VIT_08s0007g05710 (FAD-binding PCMH-type domain-containing protein) in Vitis vinifera

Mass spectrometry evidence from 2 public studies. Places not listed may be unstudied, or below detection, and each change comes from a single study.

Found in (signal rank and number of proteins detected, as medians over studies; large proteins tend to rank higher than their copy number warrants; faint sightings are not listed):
- leaf (Vitis vinifera with Grapevine red blotch virus)	no. 510 of 3000 (1 study)
- leaf	no. 590 of 2900 (1 study)
- leaf petiole (Vitis vinifera with Grapevine red blotch virus)	no. 1200 of 4000 (1 study)
- berry mesocarp	no. 920 of 1400 (1 study)
- young leaf	no. 1300 of 2400 (1 study)
- leaf petiole	no. 1600 of 3900 (1 study)
- young leaf (Vitis vinifera with Grapevine red blotch virus)	no. 1400 of 2400 (1 study)

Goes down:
- post-veraison vs pre-veraison, in berry mesocarp of Niagara Rosada grapevine: 1.6× (n=3)
- post-veraison vs veraison, in berry mesocarp of Niagara Rosada grapevine: 1.6× (n=3)